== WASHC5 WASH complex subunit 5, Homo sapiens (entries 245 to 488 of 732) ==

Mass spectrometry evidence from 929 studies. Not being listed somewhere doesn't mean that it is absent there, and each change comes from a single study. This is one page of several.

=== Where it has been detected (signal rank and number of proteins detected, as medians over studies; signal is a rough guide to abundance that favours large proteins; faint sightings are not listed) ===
CD34+ hematopoietic stem/progenitor cells — no. 2200 of 7000 (1 study)
metastatic pancreatic ductal adenocarcinoma tumor — no. 2200 of 7000 (1 study)
monocyte-derived macrophages — no. 1700 of 4300 (7 studies, 720 to 2200)
differentiated neural progenitor cells — no. 2000 of 5900 (1 study)
cultured breast cell line — no. 2200 of 6900 (1 study)
dermal fibroblasts — no. 2000 of 5700 (9 studies, middle half 1300 to 2000)
BT-474 cells — no. 2000 of 5800 (4 studies, 790 to 2400)
adrenal gland — no. 2100 of 6300 (3 studies, 1900 to 2500)
SET-2 cells — no. 2000 of 5900 (1 study)
LM2 cells — no. 2300 of 7400 (1 study)
OCI-AML3 cells — no. 1700 of 4300 (3 studies, 1700 to 2400)
AML cells — no. 2000 of 5800 (4 studies, 1400 to 2900)
HMy2.C1R cells — no. 2300 of 7700 (1 study)
dental pulp stem cells — no. 1700 of 4400 (1 study)
SIG-M5 cells — no. 2000 of 5800 (1 study)
iPSC-derived astrocytes — no. 2200 of 6800 (4 studies, 1100 to 3000)
IMR-90 cells — no. 2300 of 7500 (1 study)
CD34+ bone marrow cells — no. 1700 of 4100 (1 study)
MEG-01 cells — no. 2300 of 7300 (2 studies, 1800 to 2700)
hESC-derived organoids — no. 2300 of 7200 (1 study)
SCaBER cells — no. 2000 of 5400 (1 study)
glioma stem cells — no. 2200 of 7000 (3 studies, 1900 to 2300)
MDA-MB-468 cells — no. 2200 of 6700 (3 studies, 1400 to 2600)
bronchial epithelial cells (Homo sapiens with Severe acute respiratory syndrome-related coronavirus) — no. 2000 of 5400 (1 study)
KG-1 cells — no. 2100 of 6000 (1 study)
bronchial epithelial cells — no. 2000 of 5500 (1 study)
OVCAR-8 cells — no. 2100 of 6300 (2 studies, 1500 to 2800)
mesenchymal stem cells — no. 1900 of 4800 (4 studies, 1400 to 2400)
MCF-7 cells — no. 2000 of 5200 (26 studies, middle half 1200 to 2400)
meninges — no. 1500 of 3100 (1 study)
medulloblastoma — no. 2400 of 7700 (2 studies, 1800 to 3000)
thoracic aorta — no. 2300 of 6800 (1 study)
SU.86.86 cells — no. 2500 of 7900 (1 study)
entorhinal cortex — no. 1900 of 4800 (1 study)
THP-1 macrophages — no. 2000 of 5200 (8 studies, middle half 1200 to 2300)
Hs 578T cells — no. 2100 of 5600 (2 studies, 2000 to 2100)
H441 cells — no. 2400 of 7700 (2 studies, 2300 to 2600)
U1 cells (Homo sapiens with Human immunodeficiency virus 1) — no. 2200 of 6400 (1 study)
liver metastasis — no. 2300 of 7000 (1 study)
Merkel cell carcinoma xenograft tumor (Homo sapiens with Mus musculus) — no. 2900 of 11000 (1 study)
mobilized peripheral blood CD34+ cells — no. 2500 of 8300 (1 study)
U251 cells — no. 2300 of 6600 (2 studies, 1600 to 3000)
breast tumor — no. 1900 of 4600 (5 studies, 1300 to 2700)
CD8+ T cells — no. 1500 of 2900 (1 study)
SK-MEL-2 cells — no. 2300 of 6600 (1 study)
HUVEC-CS cells — no. 2200 of 5900 (1 study)
bone marrow mesenchymal stromal cells — no. 2000 of 4800 (2 studies, 1400 to 2500)
AC16 cells — no. 2300 of 6500 (2 studies, 2200 to 2400)
monocytes — no. 1700 of 3400 (2 studies, 1200 to 2100)
colon mucosa — no. 1900 of 4600 (2 studies, 1500 to 2300)
naive T cells — no. 2100 of 5400 (1 study)
umbilical vein endothelial cells — no. 2200 of 5900 (3 studies, 1700 to 3000)
aortic endothelial cells — no. 2200 of 6100 (2 studies, 1400 to 3100)
leukemic stem/progenitor cells — no. 2500 of 7800 (1 study)
low-density neutrophils — no. 1600 of 3200 (1 study)
KMS-34 cells — no. 2000 of 4700 (1 study)
myoblasts (Homo sapiens with Zika virus) — no. 1600 of 3300 (1 study)
HL-60 cells — no. 2200 of 5700 (3 studies, 1900 to 2800)
HaCaT cells — no. 2600 of 8400 (3 studies, 1700 to 2700)
HLE-B3 cells — no. 2000 of 4600 (1 study)
lung tumor — no. 2000 of 4700 (5 studies, 1300 to 3700)
pancreas — no. 2100 of 5400 (4 studies, 1400 to 3000)
high-grade glioma — no. 2000 of 4600 (1 study)
DLD-1 cells — no. 2400 of 6600 (5 studies, 1500 to 2600)
circulating osteoprogenitor cells — no. 1600 of 2900 (1 study)
K029A cells — no. 2400 of 6600 (1 study)
SNU-387 cells — no. 2300 of 6300 (2 studies, 640 to 4000)
Calu-3 cells — no. 2500 of 7400 (2 studies, 2400 to 2700)
kidney — no. 1900 of 4200 (4 studies, 820 to 2000)
temporal artery — no. 1900 of 4200 (1 study)
CD4+CCR6+ T cells — no. 2100 of 5000 (1 study)
olfactory neuroepithelial cells — no. 1600 of 2900 (1 study)
gastric cancer cell lines — no. 2600 of 7500 (1 study)
293T cells (Homo sapiens with Severe acute respiratory syndrome coronavirus 2) — no. 2600 of 7600 (1 study)
adipocytes — no. 1800 of 3700 (2 studies, 900 to 2700)
hippocampus — no. 2100 of 4800 (3 studies, 1500 to 2900)
OCI-AML2 cells — no. 2200 of 5200 (2 studies, 2000 to 2300)
bronchial epithelial cells (Homo sapiens with Severe acute respiratory syndrome coronavirus 2) — no. 2200 of 5400 (1 study)
293T cells — no. 2600 of 7600 (1 study)
brainstem — no. 1900 of 4000 (1 study)
Huh7 cells (Homo sapiens with SARS coronavirus) — no. 2400 of 6500 (1 study)
proximal tubular epithelial cells — no. 2400 of 6400 (1 study)
DKFZ-BT66 cells — no. 2300 of 5700 (1 study)
left ventricle myocardium — no. 1600 of 2800 (1 study)
sputum — no. 1500 of 2600 (1 study)
cerebral organoids — no. 2500 of 6800 (5 studies, 2400 to 3200)
skull bone marrow — no. 2000 of 4300 (1 study)
T47D cells — no. 2300 of 5600 (5 studies, 740 to 2600)
LPS141 cells — no. 2500 of 6600 (1 study)
platelets — no. 1700 of 3300 (4 studies, 1500 to 2100)
Huh7 cells (Homo sapiens with MERS coronavirus) — no. 2500 of 6900 (1 study)
BT12 cells — no. 1500 of 2400 (1 study)
myoblasts — no. 1800 of 3400 (1 study)
lung — no. 2300 of 5800 (5 studies, 1300 to 2800)
colon — no. 2000 of 4400 (5 studies, 1400 to 2900)
cardiac endothelial cells — no. 2800 of 8400 (1 study)
Mast97 cells — no. 2800 of 8700 (1 study)
ovarian tumor — no. 2600 of 7300 (3 studies, 2000 to 3200)
esophagus — no. 2300 of 5800 (3 studies, 900 to 2500)
bronchoalveolar lavage fluid — no. 2100 of 4600 (1 study)
A1847 cells — no. 2000 of 4400 (1 study)
A375 cells — no. 2400 of 6000 (13 studies, middle half 1900 to 2500)
chronic lymphocytic leukemia cells — no. 1900 of 3800 (3 studies, 1300 to 2800)
iPS cells — no. 2000 of 4300 (3 studies, 2000 to 2200)
craniopharyngioma — no. 1800 of 3600 (1 study)
honeycomb cyst airway — no. 1800 of 3500 (1 study)
MIA PaCa-2 cells — no. 2400 of 6100 (8 studies, middle half 1700 to 3100)
KGN cells — no. 2100 of 4600 (2 studies, 1600 to 2500)
ReN-derived astrocytes — no. 1500 of 2300 (1 study)
PL-21 cells — no. 2300 of 5700 (1 study)
KCNR cells — no. 2900 of 8700 (1 study)
cardiac fibroblasts — no. 1500 of 2400 (1 study)
mammary epithelial and breast cancer cell lines — no. 2000 of 4300 (1 study)
MM.1S cells — no. 2600 of 6800 (5 studies, 1400 to 3600)
RPTEC/TERT1 cells — no. 2000 of 4000 (1 study)
lymphoma cell lines — no. 3000 of 9100 (1 study)
prefrontal cortex — no. 2900 of 8500 (1 study)
KG-1a cells — no. 2400 of 6000 (1 study)
BLM cells — no. 2700 of 7700 (1 study)
SK-N-BE(2) cells (Homo sapiens with Human alphaherpesvirus 3) — no. 2300 of 5600 (1 study)
colorectal tumor — no. 2400 of 6100 (3 studies, 1900 to 3700)
placental villi (Homo sapiens with Zika virus) — no. 1800 of 3200 (1 study)
placental villi — no. 1800 of 3200 (1 study)
Ramos cells — no. 2300 of 5500 (4 studies, 1900 to 3100)
granulosa cells — no. 2300 of 5200 (2 studies, 1900 to 2600)
PLB-985 cells — no. 2400 of 5900 (1 study)
left ventricle — no. 2500 of 6200 (3 studies, 1400 to 3400)
Burkitt lymphoma tumor — no. 2200 of 4900 (1 study)
Jurkat cells — no. 2700 of 7100 (10 studies, middle half 2200 to 3000)
liver endothelial cells — no. 2900 of 8400 (1 study)
SH-SY5Y cells — no. 2700 of 7500 (12 studies, middle half 1900 to 2900)
kidney endothelial cells — no. 2900 of 8500 (1 study)
lung endothelial cells — no. 2900 of 8500 (1 study)
LX-2 cells — no. 2700 of 7300 (2 studies, 2500 to 2900)
RKO cells — no. 2500 of 5900 (7 studies, 920 to 3200)
H1299 cells — no. 2700 of 7300 (3 studies, 1700 to 3400)
trigeminal ganglion — no. 1500 of 2300 (1 study)
breast — no. 2600 of 6600 (2 studies, 2400 to 2800)
DKFZ-BT40 cells — no. 2400 of 5600 (1 study)
choroid plexus organoids — no. 2500 of 6300 (1 study)
occipital artery — no. 2100 of 4200 (1 study)
skin-derived mast cells — no. 2100 of 4100 (1 study)
Huh1 cells — no. 2500 of 5900 (2 studies, 1000 to 3900)
Caco-2 cells — no. 2500 of 6000 (4 studies, 2200 to 3100)
SK-N-BE(2) cells — no. 2600 of 6600 (2 studies, 2400 to 2800)
DAOY cells — no. 2500 of 5900 (2 studies)
SK-MEL-147 cells — no. 2900 of 8000 (1 study)
A549-ACE2 cells — no. 2400 of 5700 (3 studies, 1700 to 3000)
K562 cells — no. 2600 of 6500 (18 studies, middle half 2000 to 2900)
liver — no. 2300 of 4900 (15 studies, middle half 1700 to 2600)
pheochromocytoma cells — no. 2000 of 3600 (1 study)
pelvis — no. 2400 of 5400 (1 study)
HEK293T cells — no. 2600 of 6300 (27 studies, middle half 2100 to 3300)
blood outgrowth endothelial cells — no. 3000 of 8300 (1 study)
SKM-1 cells — no. 2500 of 6000 (1 study)
skeletal muscle fibers — no. 1600 of 2400 (1 study)
UMRC-2 cells — no. 1600 of 2400 (1 study)
MAST109 cells — no. 3100 of 8700 (1 study)
temporal cortex — no. 2300 of 4800 (2 studies, 1900 to 2600)
iPSC-derived midbrain progenitor cells — no. 2700 of 6700 (1 study)
medulloblastoma tumor — no. 3000 of 8300 (1 study)
blood platelets — no. 2000 of 3700 (2 studies, 1800 to 2200)
22Rv1 cells — no. 2500 of 6000 (5 studies, 2000 to 3300)
OV81.2 cells — no. 2800 of 7200 (1 study)
pancreatic cancer cells — no. 2800 of 7000 (2 studies, 2700 to 2800)
HepG2 cells — no. 2900 of 7700 (13 studies, middle half 2000 to 3200)
THP-1 cells (Homo sapiens with Semliki Forest virus) — no. 2300 of 4900 (1 study)
aortic smooth muscle cells — no. 2400 of 5300 (1 study)
coronary artery endothelial cells — no. 2300 of 4800 (1 study)
germinal vesicle oocytes — no. 2600 of 6000 (1 study)
RCC4 cells — no. 2700 of 6300 (1 study)
NCI-H1650 cells — no. 1900 of 3300 (1 study)
Huh7 cells (Homo sapiens with Severe acute respiratory syndrome coronavirus 2) — no. 2900 of 7600 (1 study)
HAP1 cells — no. 2800 of 7100 (11 studies, middle half 2200 to 3200)
3D bone model — no. 1900 of 3300 (1 study)
Hs 766T cells — no. 1700 of 2700 (1 study)
sonicate fluid — no. 1800 of 2700 (1 study)
BT-20 cells — no. 3000 of 8100 (1 study)
exocrine pancreas parenchyma — no. 2600 of 5900 (1 study)
pancreatic islets — no. 2600 of 5800 (2 studies, 2100 to 3100)
U937 cells — no. 2600 of 5800 (5 studies, 2000 to 2900)
N/TERT keratinocytes — no. 2300 of 4700 (1 study)
vertebra — no. 2600 of 5700 (1 study)
CD4+ T cells — no. 3000 of 7700 (2 studies, 1500 to 4500)
A549-ACE2 cells (Homo sapiens with Severe acute respiratory syndrome coronavirus 2) — no. 2600 of 5700 (3 studies, 1700 to 3000)
NCI-H838 cells — no. 1900 of 3100 (1 study)
tumor — no. 2700 of 6200 (1 study)
H9 embryonic stem cells — no. 2300 of 4600 (1 study)
MOLT-4 cells — no. 2500 of 5600 (2 studies, 2300 to 2700)
MO3.13 cells — no. 1700 of 2600 (2 studies, 1400 to 2100)
SNU-423 cells — no. 2800 of 6600 (1 study)
OE33 cells — no. 2300 of 4600 (2 studies)
brain endothelial cells — no. 3100 of 8500 (1 study)
UT-7 cells — no. 2600 of 5900 (1 study)
skull — no. 2200 of 4200 (2 studies, 1900 to 2600)
anterior lens capsule — no. 2500 of 5500 (1 study)
MDA-MB-231 cells — no. 2600 of 5700 (19 studies, middle half 1900 to 3100)
A431 cells — no. 3100 of 7900 (3 studies, 2200 to 3300)
skin — no. 2200 of 4100 (6 studies, 1900 to 2600)
THP-1 cells — no. 2500 of 5100 (15 studies, middle half 1600 to 2700)
Huh7 cells — no. 3000 of 7400 (9 studies, middle half 2500 to 4500)
OVCAR-3 cells — no. 3200 of 8700 (2 studies, 2100 to 4300)
BE(2)-C cells — no. 3000 of 7400 (1 study)
midbrain organoids — no. 2700 of 6300 (1 study)
SW480 cells — no. 3100 of 7900 (5 studies, 2300 to 3500)
pelvis bone marrow — no. 2600 of 5500 (1 study)
VCaP cells — no. 2700 of 6300 (2 studies, 2100 to 3300)
Patu-T cells — no. 1800 of 2800 (1 study)
astrocytes — no. 2600 of 5600 (1 study)
A549-ACE2 cells (Homo sapiens with Severe acute respiratory syndrome-related coronavirus) — no. 2600 of 5700 (1 study)
2-cell embryo — no. 2700 of 6100 (1 study)
Ishikawa cells — no. 2900 of 6800 (1 study)
Mono-Mac-6 cells — no. 2700 of 6000 (1 study)
medulla oblongata — no. 1900 of 2900 (1 study)
RERF-LC-KJ cells — no. 2000 of 3300 (1 study)
colon organoids — no. 2600 of 5400 (2 studies, 1200 to 3900)
HEK293 cells — no. 3000 of 7100 (28 studies, middle half 2400 to 3600)
Flp-In T-REx 293 cells — no. 3200 of 8300 (1 study)
HEL92.1.7 cells — no. 2700 of 5800 (1 study)
HMC3 cells — no. 3200 of 8100 (2 studies, 1900 to 4400)
intestinal organoid monolayers (Homo sapiens with microbial community) — no. 2800 of 6300 (1 study)
QH cells — no. 2100 of 3500 (1 study)
RPE1 cells — no. 2500 of 5100 (2 studies, 1900 to 3200)
hepatocyte spheroids — no. 2000 of 3100 (1 study)
C-28/I2 cells — no. 2200 of 3800 (1 study)
A375R cells — no. 2700 of 5600 (1 study)
iPSC-derived dopaminergic neurons — no. 3300 of 8800 (1 study)
Panc-1 cells — no. 2900 of 6600 (5 studies, 1600 to 3700)
HaCaT cells (Homo sapiens with Human alphaherpesvirus 1) — no. 2700 of 5800 (1 study)
internal thoracic artery endothelial cells — no. 2000 of 3000 (1 study)
Hep3B2.1-7 cells — no. 2900 of 6600 (1 study)
diffuse intrinsic pontine glioma cells — no. 2300 of 4100 (1 study)
lung adenocarcinoma cells — no. 3000 of 7100 (2 studies, 2800 to 3300)
hepatic progenitor cells — no. 2100 of 3400 (1 study)
iPSC-derived cardioids — no. 2400 of 4600 (1 study)
keratinocytes — no. 2300 of 4100 (4 studies, 2000 to 2400)
hepatocytes — no. 2500 of 4600 (4 studies, 2200 to 2900)
T-ALL cells — no. 3100 of 7500 (1 study)
oral squamous cell carcinoma — no. 2400 of 4600 (1 study)
A431/CCKBR cells — no. 2200 of 3500 (1 study)
JHOC-5 cells — no. 3000 of 6900 (2 studies, 2800 to 3200)
H1792 cells — no. 2000 of 2900 (1 study)
451Lu cells — no. 2300 of 4000 (1 study)
SD-1 cells — no. 2800 of 5700 (1 study)